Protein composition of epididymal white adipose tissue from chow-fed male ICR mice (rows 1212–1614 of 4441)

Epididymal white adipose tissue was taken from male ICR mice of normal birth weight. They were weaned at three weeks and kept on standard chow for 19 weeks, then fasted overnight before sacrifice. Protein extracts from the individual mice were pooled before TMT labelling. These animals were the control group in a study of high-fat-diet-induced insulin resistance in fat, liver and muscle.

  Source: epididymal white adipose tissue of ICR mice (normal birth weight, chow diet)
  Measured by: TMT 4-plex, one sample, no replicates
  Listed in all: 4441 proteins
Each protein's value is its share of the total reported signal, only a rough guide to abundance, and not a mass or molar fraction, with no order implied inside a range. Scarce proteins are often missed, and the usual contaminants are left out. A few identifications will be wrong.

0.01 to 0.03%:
  Abce1 ATP-binding cassette sub-family E member 1
  Acbd7 Acyl-CoA-binding domain-containing protein 7
  Acot2 Acyl-coenzyme A thioesterase 2, mitochondrial
  Acp1 Low molecular weight phosphotyrosine protein phosphatase
  Acta2/Actg2 Actin, aortic smooth muscle
  Acy3 N-acyl-aromatic-L-amino acid amidohydrolase (carboxylate-forming)
  Adam10 Disintegrin and metalloproteinase domain-containing protein 10
  Add3 Gamma-adducin
  Adhfe1 Hydroxyacid-oxoacid transhydrogenase, mitochondrial
  Adi1 Acireductone dioxygenase
  Adsl Adenylosuccinate lyase
  Agt Angiotensinogen
  Ahcyl2 Putative adenosylhomocysteinase 3
  Aifm2 Ferroptosis suppressor protein 1
  Aimp1 Aminoacyl tRNA synthase complex-interacting multifunctional protein 1
  Akap4 A-kinase anchor protein 4
  Alg5 Dolichyl-phosphate beta-glucosyltransferase
  Alyref THO complex subunit 4
  Amy2a5 Pancreatic alpha-amylase 2a5
  Ank1 Ankyrin-1
  Aox1 Aldehyde oxidase 1
  Ap1m1 AP-1 complex subunit mu-1
  Ap2a1 AP-2 complex subunit alpha-1
  Ap2s1 AP-2 complex subunit sigma
  Ap3d1 AP-3 complex subunit delta-1
  Apex1 DNA repair nuclease/redox regulator APEX1
  Apip Methylthioribulose-1-phosphate dehydratase
  Appl1 DCC-interacting protein 13-alpha
  Arf4 ADP-ribosylation factor 4
  Arg1 Arginase-1
  Arhgap25 Rho GTPase-activating protein 25
  Arl1 ADP-ribosylation factor-like protein 1
  Arl8a ADP-ribosylation factor-like protein 8A
  Arpc1a Actin-related protein 2/3 complex subunit 1A
  Arpc5 Actin-related protein 2/3 complex subunit 5
  Arxes2/Arxes1 Adipocyte-related X-chromosome expressed sequence 2
  Asrgl1 Isoaspartyl peptidase/L-asparaginase
  Atl2 Atlastin-2
  Atp13a1 Endoplasmic reticulum transmembrane helix translocase
  Atp1a2 Sodium/potassium-transporting ATPase subunit alpha-2
  Atp1b3 Sodium/potassium-transporting ATPase subunit beta-3
  Atp2b1 Plasma membrane calcium-transporting ATPase 1
  Atp5f1e ATP synthase F(1) complex subunit epsilon, mitochondrial
  Atp6v0a1 V-type proton ATPase 116 kDa subunit a 1
  Auh Methylglutaconyl-CoA hydratase, mitochondrial
  Bag1 BAG family molecular chaperone regulator 1
  Bag2 BAG family molecular chaperone regulator 2
  Bin1 Myc box-dependent-interacting protein 1
  Bpgm Bisphosphoglycerate mutase
  Bpnt1 3'(2'),5'-bisphosphate nucleotidase 1
  Bpnt2 Golgi-resident adenosine 3',5'-bisphosphate 3'-phosphatase
  Bzw1 eIF5-mimic protein 2
  C4bpa C4b-binding protein
  Camk2g Calcium/calmodulin-dependent protein kinase type II subunit gamma
  Caprin1 Caprin-1
  Capza1 F-actin-capping protein subunit alpha-1
  Cars1 Cysteine--tRNA ligase, cytoplasmic
  Cbr2 Carbonyl reductase [NADPH] 2
  Ccar2 Cell cycle and apoptosis regulator protein 2
  Cdk5 Cyclin-dependent kinase 5
  Cdk5rap3 CDK5 regulatory subunit-associated protein 3
  Cep250 Centrosome-associated protein CEP250
  Cfl2 Cofilin-2
  Chd4 Chromodomain-helicase-DNA-binding protein 4
  Chid1 Chitinase domain-containing protein 1
  Chmp4b Charged multivesicular body protein 4b
  Chordc1 Cysteine and histidine-rich domain-containing protein 1
  Ciapin1 Anamorsin
  Cisd1 CDGSH iron-sulfur domain-containing protein 1
  Clec3b Tetranectin
  Clip1 CAP-Gly domain-containing linker protein 1
  Clpp ATP-dependent Clp protease proteolytic subunit, mitochondrial
  Cluh Clustered mitochondria protein homolog
  Cnn2 Calponin-2
  Coasy Bifunctional coenzyme A synthase
  Col11a1 Collagen alpha-1(XI) chain
  Cope Coatomer subunit epsilon
  Cops3 COP9 signalosome complex subunit 3
  Copz1 Coatomer subunit zeta-1
  Coro7 Coronin-7
  Cpne3 Copine-3
  Cryl1 Lambda-crystallin homolog
  Cth Cystathionine gamma-lyase
  Ctps2 CTP synthase 2
  Ctsh Pro-cathepsin H
  Ctsz Cathepsin Z
  Cul5 Cullin-5
  Cyfip1 Cytoplasmic FMR1-interacting protein 1
  Cyp4b1 Cytochrome P450 4B1
  Cyrib CYFIP-related Rac1 interactor B
  Dab2 Disabled homolog 2
  Dbi Acyl-CoA-binding protein
  Dcun1d1/Dcun1d2 DCN1-like protein 1
  Dcxr L-xylulose reductase
  Ddx19a ATP-dependent RNA helicase DDX19A
  Dhx15 ATP-dependent RNA helicase DHX15
  Dlg1 Disks large homolog 1
  Dnaja1 DnaJ homolog subfamily A member 1
  Dnajb6 DnaJ homolog subfamily B member 6
  Dpt Dermatopontin
  Dst Dystonin
  Dtd2 D-aminoacyl-tRNA deacylase 2
  Dusp3 Dual specificity protein phosphatase 3
  Dync1li1 Cytoplasmic dynein 1 light intermediate chain 1
  Dynll2 Dynein light chain 2, cytoplasmic
  Eif3e Eukaryotic translation initiation factor 3 subunit E
  Eif3f Eukaryotic translation initiation factor 3 subunit F
  Eif3g Eukaryotic translation initiation factor 3 subunit G
  Eif3m Eukaryotic translation initiation factor 3 subunit M
  Eif4b Eukaryotic translation initiation factor 4B
  Eloc Elongin-C
  Emc2 ER membrane protein complex subunit 2
  Emc7 Endoplasmic reticulum membrane protein complex subunit 7
  Emd Emerin
  Eml4 Echinoderm microtubule-associated protein-like 4
  Entpd5 Ectonucleoside triphosphate diphosphohydrolase 5
  Epb41l1 Band 4.1-like protein 1
  Eps15 Epidermal growth factor receptor substrate 15
  Eps15l1 Epidermal growth factor receptor substrate 15-like 1
  Ermp1 Endoplasmic reticulum metallopeptidase 1
  Ewsr1 RNA-binding protein EWS
  Faf2 FAS-associated factor 2
  FAM120A Constitutive coactivator of PPAR-gamma-like protein 1
  Farsa Phenylalanine--tRNA ligase alpha subunit
  Fbln1 Fibulin-1
  Fcgrt IgG receptor FcRn large subunit p51
  Fnta Protein farnesyltransferase/geranylgeranyltransferase type-1 subunit alpha
  Folh1 Glutamate carboxypeptidase 2
  Ftl1 Ferritin light chain 1
  Fubp1 Far upstream element-binding protein 1
  Gabarap Gamma-aminobutyric acid receptor-associated protein
  Galm Galactose mutarotase
  Ganc Neutral alpha-glucosidase C
  Gart Trifunctional purine biosynthetic protein adenosine-3
  Gas2l1 GAS2-like protein 1
  Gbe1 1,4-alpha-glucan-branching enzyme
  Get3 ATPase GET3
  Gfus GDP-L-fucose synthase
  Gga1 ADP-ribosylation factor-binding protein GGA1
  Ggt5 Glutathione hydrolase 5 proenzyme
  Glrx5 Glutaredoxin-related protein 5, mitochondrial
  Gmds GDP-mannose 4,6 dehydratase
  Gmfb Glia maturation factor beta
  Gmpr2 GMP reductase 2
  Gng5 Guanine nucleotide-binding protein G(I)/G(S)/G(O) subunit gamma-5
  Gnpda1 Glucosamine-6-phosphate deaminase 1
  Golga5 Golgin subfamily A member 5
  Golph3 Golgi phosphoprotein 3
  Gorasp2 Golgi reassembly-stacking protein 2
  Gpd1l Glycerol-3-phosphate dehydrogenase 1-like protein
  Gps1 COP9 signalosome complex subunit 1
  Gstt1 Glutathione S-transferase theta-1
  Gys1 Glycogen [starch] synthase, muscle
  H2-Ab1 H-2 class II histocompatibility antigen, A-Q beta chain
  H2-Q10 H-2 class I histocompatibility antigen, Q10 alpha chain
  H2az2/H2az1 Histone H2A.V
  Hacd3 Very-long-chain (3R)-3-hydroxyacyl-CoA dehydratase 3
  Hal Histidine ammonia-lyase
  Hcfc1 Host cell factor 1
  Hdac1 Histone deacetylase 1
  Hdac6 Protein deacetylase HDAC6
  Hdgf Hepatoma-derived growth factor
  Hdhd3 Haloacid dehalogenase-like hydrolase domain-containing protein 3
  Hibadh 3-hydroxyisobutyrate dehydrogenase, mitochondrial
  Hip1r Huntingtin-interacting protein 1-related protein
  Hm13 Signal peptide peptidase
  Hmbs Porphobilinogen deaminase
  Hmgcl Hydroxymethylglutaryl-CoA lyase, mitochondrial
  Hook3 Protein Hook homolog 3
  Hpgd 15-hydroxyprostaglandin dehydrogenase [NAD(+)]
  Hsd17b11 Estradiol 17-beta-dehydrogenase 11
  Hsph1 Heat shock protein 105 kDa
  Htatip2 Protein HTATIP2
  Ighm Immunoglobulin heavy constant mu
  Igsf8 Immunoglobulin superfamily member 8
  Ilf3 Interleukin enhancer-binding factor 3
  Ints7 Integrator complex subunit 7
  Isyna1 Inositol-3-phosphate synthase 1
  Itih2 Inter-alpha-trypsin inhibitor heavy chain H2
  Itih4 Inter alpha-trypsin inhibitor, heavy chain 4
  Itm2b Integral membrane protein 2B
  Kank2 KN motif and ankyrin repeat domain-containing protein 2
  Klc1 Kinesin light chain 1
  Kpna4 Importin subunit alpha-3
  Ktn1 Kinectin
  L3hypdh Trans-L-3-hydroxyproline dehydratase
  Lactb2 Endoribonuclease LACTB2
  Lbr Delta(14)-sterol reductase LBR
  Ldah Lipid droplet-associated hydrolase
  Lgmn Legumain
  Lipa Lysosomal acid lipase/cholesteryl ester hydrolase
  Lpgat1 Acyl-CoA:lysophosphatidylglycerol acyltransferase 1
  Lpin1 Phosphatidate phosphatase LPIN1
  Lpp Lipoma-preferred partner homolog
  Lrba Lipopolysaccharide-responsive and beige-like anchor protein
  Lum Lumican
  Lypla2 Acyl-protein thioesterase 2
  Macf1 Microtubule-actin cross-linking factor 1, isoforms 1/2/3/4
  Macroh2a1 Core histone macro-H2A.1
  Man2b2 Epididymis-specific alpha-mannosidase
  Map1s Microtubule-associated protein 1S
  Mast3 Microtubule-associated serine/threonine-protein kinase 3
  Mat2b Methionine adenosyltransferase 2 subunit beta
  Mcpt4 Mast cell protease 4
  Mesd LRP chaperone MESD
  Mfsd10 Major facilitator superfamily domain-containing protein 10
  Mia2 Melanoma inhibitory activity protein 2
  Mlycd Malonyl-CoA decarboxylase, mitochondrial
  Mogs Mannosyl-oligosaccharide glucosidase
  Mpc2 Mitochondrial pyruvate carrier 2
  Mpi Mannose-6-phosphate isomerase
  Msi2 RNA-binding protein Musashi homolog 2
  Mtch2 Mitochondrial carrier homolog 2
  Mtdh Protein LYRIC
  Mtpn Myotrophin
  Mtx1 Metaxin-1
  Myg1 MYG1 exonuclease
  Myl12b Myosin regulatory light chain 12B
  Naa15 N-alpha-acetyltransferase 15, NatA auxiliary subunit
  Naca Nascent polypeptide-associated complex subunit alpha
  Naxd ATP-dependent (S)-NAD(P)H-hydrate dehydratase
  Nceh1 Neutral cholesterol ester hydrolase 1
  Nck1 SH2/SH3 adapter protein Nck1
  Ndufa2 NADH dehydrogenase [ubiquinone] 1 alpha subcomplex subunit 2
  Ndufa5 NADH dehydrogenase [ubiquinone] 1 alpha subcomplex subunit 5
  Ndufb11 NADH dehydrogenase [ubiquinone] 1 beta subcomplex subunit 11, mitochondrial
  Ndufb8 NADH dehydrogenase [ubiquinone] 1 beta subcomplex subunit 8, mitochondrial
  Ndufb9 NADH dehydrogenase [ubiquinone] 1 beta subcomplex subunit 9
  Nit1 Deaminated glutathione amidase
  Nit2 Omega-amidase NIT2
  Nmral1 NmrA-like family domain-containing protein 1
  Nod2 Nucleotide-binding oligomerization domain-containing protein 2
  Nploc4 Nuclear protein localization protein 4 homolog
  Nudt5 ADP-sugar pyrophosphatase
  Nup93 Nuclear pore complex protein Nup93
  Ociad1 OCIA domain-containing protein 1
  Osbp Oxysterol-binding protein 1
  Osbpl2 Oxysterol-binding protein-related protein 2
  Ostf1 Osteoclast-stimulating factor 1
  Oxr1 Oxidation resistance protein 1
  P01645 Ig kappa chain V-V region HP 93G7
  P01864 Ig gamma-2A chain C region secreted form
  P06330 Ig heavy chain V region AC38 205.12
  Padi2 Protein-arginine deiminase type-2
  Pafah1b2 Platelet-activating factor acetylhydrolase IB subunit alpha2
  Pak2 Serine/threonine-protein kinase PAK 2
  Papss1 Bifunctional 3'-phosphoadenosine 5'-phosphosulfate synthase 1
  Parp1 Poly [ADP-ribose] polymerase 1
  Pcbp2 Poly(rC)-binding protein 2
  Pcnt Pericentrin
  Pdcd6 Programmed cell death protein 6
  Pdgfrb Platelet-derived growth factor receptor beta
  Pdia5 Protein disulfide-isomerase A5
  Pdlim5 PDZ and LIM domain protein 5
  Pea15 Astrocytic phosphoprotein PEA-15
  Pfkm ATP-dependent 6-phosphofructokinase, muscle type
  Pgap1 GPI inositol-deacylase
  Pgls 6-phosphogluconolactonase
  Pi4ka Phosphatidylinositol 4-kinase alpha
  Pik3c3 Phosphatidylinositol 3-kinase catalytic subunit type 3
  Plbd2 Putative phospholipase B-like 2
  Plin2 Perilipin-2
  Plxna4 Plexin-A4
  Plxnb2 Plexin-B2
  Poll DNA polymerase lambda
  Polr2b DNA-directed RNA polymerase II subunit RPB2
  Pon2 Serum paraoxonase/arylesterase 2
  Ppic Peptidyl-prolyl cis-trans isomerase C
  Ppid Peptidyl-prolyl cis-trans isomerase D
  Ppme1 Protein phosphatase methylesterase 1
  Ppp1r7 Protein phosphatase 1 regulatory subunit 7
  Ppp2r1b Serine/threonine-protein phosphatase 2A 65 kDa regulatory subunit A beta isoform
  Ppp3ca Protein phosphatase 3 catalytic subunit alpha
  Prkaca cAMP-dependent protein kinase catalytic subunit alpha
  Prkcsh Glucosidase 2 subunit beta
  Prom1 Prominin-1
  Prom2 Prominin-2
  Prpf19 Pre-mRNA-processing factor 19
  Prrc1 Protein PRRC1
  Psmb3 Proteasome subunit beta type-3
  Psmb8 Proteasome subunit beta type-8
  Psmd14 26S proteasome non-ATPase regulatory subunit 14
  Psmd5 26S proteasome non-ATPase regulatory subunit 5
  Psmd8 26S proteasome non-ATPase regulatory subunit 8
  Psmd9 26S proteasome non-ATPase regulatory subunit 9
  Psme3 Proteasome activator complex subunit 3
  Psph Phosphoserine phosphatase
  Ptgds Prostaglandin-H2 D-isomerase
  Ptges3 Prostaglandin E synthase 3
  Ptgs2 Prostaglandin G/H synthase 2
  Purb Transcriptional regulator protein Pur-beta
  Rab21 Ras-related protein Rab-21
  Rab32 Ras-related protein Rab-32
  Rab35 Ras-related protein Rab-35
  Rab8a Ras-related protein Rab-8A
  Rad23a UV excision repair protein RAD23 homolog A
  Rap1a Ras-related protein Rap-1A
  Rbp4 Retinol-binding protein 4
  Rcn3 Reticulocalbin-3
  Retn Resistin
  Retsat All-trans-retinol 13,14-reductase
  Rexo2 Oligoribonuclease, mitochondrial
  Rheb GTP-binding protein Rheb
  Rida 2-iminobutanoate/2-iminopropanoate deaminase
  Rmdn1 Regulator of microtubule dynamics protein 1
  Rpl10/Rpl10l Large ribosomal subunit protein uL16
  Rpl11 Large ribosomal subunit protein uL5
  Rpl13 Large ribosomal subunit protein eL13
  Rpl13a Large ribosomal subunit protein uL13
  Rpl17 Large ribosomal subunit protein uL22
  Rpl23 Large ribosomal subunit protein uL14
  Rpl23a Large ribosomal subunit protein uL23
  Rpl26 Large ribosomal subunit protein uL24
  Rpl27 Large ribosomal subunit protein eL27
  Rpl32 Large ribosomal subunit protein eL32
  Rpl7 Large ribosomal subunit protein uL30
  Rplp1 Large ribosomal subunit protein P1
  Rps14 Small ribosomal subunit protein uS11
  Rps15 Small ribosomal subunit protein uS19
  Rps16 Small ribosomal subunit protein uS9
  Rps17 Small ribosomal subunit protein eS17
  Rps8 Small ribosomal subunit protein eS8
  Rragc Ras-related GTP-binding protein C
  Ruvbl1 RuvB-like 1
  Ruvbl2 RuvB-like 2
  S100a1 Protein S100-A1
  S100a13 Protein S100-A13
  Sap18 Histone deacetylase complex subunit SAP18
  Scamp3 Secretory carrier-associated membrane protein 3
  Sdf2l1 Stromal cell-derived factor 2-like protein 1
  Sec11a Signal peptidase complex catalytic subunit SEC11A
  Sec23b Protein transport protein Sec23B
  Sepsecs O-phosphoseryl-tRNA(Sec) selenium transferase
  Septin4 Septin-4
  Serpina1b Alpha-1-antitrypsin 1-2
  Serpina3k Serine protease inhibitor A3K
  Serpinb1a Leukocyte elastase inhibitor A
  Set Protein SET
  Setd3 Actin-histidine N-methyltransferase
  Sfn 14-3-3 protein sigma
  Sgpl1 Sphingosine-1-phosphate lyase 1
  Sh3bgrl3 SH3 domain-binding glutamic acid-rich-like protein 3
  Sirt2 NAD-dependent protein deacetylase sirtuin-2
  Slc25a10 Mitochondrial dicarboxylate carrier
  Slc25a12 Electrogenic aspartate/glutamate antiporter SLC25A12, mitochondrial
  Slc25a22 Mitochondrial glutamate carrier 1
  Smarcc2 SWI/SNF complex subunit SMARCC2
  Smc1a Structural maintenance of chromosomes protein 1A
  Smc3 Structural maintenance of chromosomes protein 3
  Snap23 Synaptosomal-associated protein 23
  Snrnp200 U5 small nuclear ribonucleoprotein 200 kDa helicase
  Snrpb2 U2 small nuclear ribonucleoprotein B''
  Snrpd2 Small nuclear ribonucleoprotein Sm D2
  Snrpd3 Small nuclear ribonucleoprotein Sm D3
  Snrpf Small nuclear ribonucleoprotein F
  Spcs2 Signal peptidase complex subunit 2
  Spesp1 Sperm equatorial segment protein 1
  Sri Sorcin
  Srp54 Signal recognition particle subunit SRP54
  Srprb Signal recognition particle receptor subunit beta
  Srsf3 Serine/arginine-rich splicing factor 3
  Srsf6 Serine/arginine-rich splicing factor 6
  Stat3 Signal transducer and activator of transcription 3
  Stom Stomatin
  Strn3 Striatin-3
  Sts Steryl-sulfatase
  Stub1 E3 ubiquitin-protein ligase CHIP
  Stxbp2 Syntaxin-binding protein 2
  Sugt1 Protein SGT1 homolog
  Sumo2 Small ubiquitin-related modifier 2
  Sun2 SUN domain-containing protein 2
  Syne2 Nesprin-2
  Tacc1 Transforming acidic coiled-coil-containing protein 1
  Tbcb Tubulin-folding cofactor B
  Tbl2 Transducin beta-like protein 2
  Tcerg1 Transcription elongation regulator 1
  Thbs1 Thrombospondin-1
  Thrsp Thyroid hormone-inducible hepatic protein
  Tjp2 Tight junction protein 2
  Tm9sf3 Transmembrane 9 superfamily member 3
  Tm9sf4 Transmembrane 9 superfamily member 4
  Tmed3 Transmembrane emp24 domain-containing protein 3
  Tmed4 Transmembrane emp24 domain-containing protein 4
  Tmem205 Transmembrane protein 205
  Tra2b Transformer-2 protein homolog beta
  Tsn Translin
  Tspo Translocator protein
  Ttc38 Tetratricopeptide repeat protein 38
  U2af2 Splicing factor U2AF 65 kDa subunit
  Uap1l1 UDP-N-acetylhexosamine pyrophosphorylase-like protein 1
  Uba5 Ubiquitin-like modifier-activating enzyme 5
  Uba6 Ubiquitin-like modifier-activating enzyme 6
  Ubqln1 Ubiquilin-1
  Ufm1 Ubiquitin-fold modifier 1
  Upf1 Regulator of nonsense transcripts 1
  Uqcrh Cytochrome b-c1 complex subunit 6, mitochondrial
  Vasp Vasodilator-stimulated phosphoprotein
  Vdac3 Non-selective voltage-gated ion channel VDAC3
  Vps25 Vacuolar protein-sorting-associated protein 25
  Vps26b Vacuolar protein sorting-associated protein 26B
  Vps52 Vacuolar protein sorting-associated protein 52 homolog
  Wfs1 Wolframin
  Zyx Zyxin